Mus musculus Paired immunoglobulin-like type 2 receptor beta (Pilrb) [Q2YFS2]

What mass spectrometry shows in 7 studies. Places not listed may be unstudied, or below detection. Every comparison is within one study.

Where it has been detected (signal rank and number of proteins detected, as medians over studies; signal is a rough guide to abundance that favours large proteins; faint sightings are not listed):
- mast cells  rank 2500 of 6600 (1 study)
- Hoxb8-derived neutrophils  rank 2300 of 3900 (1 study)
- lung neutrophils  rank 2900 of 4200 (1 study)
- splenic red pulp macrophages  rank 3700 of 6400 (1 study)
- blood myeloid cells  rank 3600 of 6000 (1 study)
- peritoneal macrophages  rank 4000 of 6800 (1 study)

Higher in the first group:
- mouse CD8 T cells activated and expanded in culture for 8 days | Dot1l knockout vs wild type | 2.2x (n=4)
- immortalized adult-derived mouse microglial (IMG) cells | LPS (24 h) vs untreated, in wild type cells | quantified only in WT LPS (n=3)
- immortalized adult-derived mouse microglial (IMG) cells | LPS (24 h) vs untreated, in Kdm5b knockout cells | quantified only in KO LPS (n=3)
- cultured primary mouse mast cells | IgE and IL-33 vs untreated | 2.8x (n=4)
- cultured primary mouse mast cells | IL-4 and IL-33 vs untreated | 1.6x (n=4)
- cultured primary mouse mast cells | IgE, IL-4 and IL-33 vs untreated | 1.5x (n=4)

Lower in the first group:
- cultured primary mouse mast cells | IL-4 vs untreated | 1.6x (n=4)